# Toxoplasma gondii TGGT1_262730 rhoptry protein ROP16

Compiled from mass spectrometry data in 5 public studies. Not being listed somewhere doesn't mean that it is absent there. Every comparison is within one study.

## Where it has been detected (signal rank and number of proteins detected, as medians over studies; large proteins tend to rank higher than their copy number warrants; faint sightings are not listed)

• tachyzoites [#480 of 4400 (3 studies, 440 to 560)]
• cultured cells [#450 of 2600 (1 study)]

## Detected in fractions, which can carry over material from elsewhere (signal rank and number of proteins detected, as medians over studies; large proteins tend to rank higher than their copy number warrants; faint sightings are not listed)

• tachyzoites, vesicle-depleted supernatant [#150 of 510 (1 study)]